== Vibrio cholerae VC_0295 – Biotin carboxylase ==

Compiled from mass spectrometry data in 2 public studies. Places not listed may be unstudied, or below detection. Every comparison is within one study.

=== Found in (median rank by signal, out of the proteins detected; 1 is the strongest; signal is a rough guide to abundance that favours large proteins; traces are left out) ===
- cultured cells	no. 55 of 2200 (1 study)

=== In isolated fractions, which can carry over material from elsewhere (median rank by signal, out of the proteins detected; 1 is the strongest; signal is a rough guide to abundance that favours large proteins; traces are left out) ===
- cultured cells, membranes	no. 440 of 1700 (1 study)

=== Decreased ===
- Vibrio cholerae cells | rpoN knockout vs wild type | 1.4x (n=4)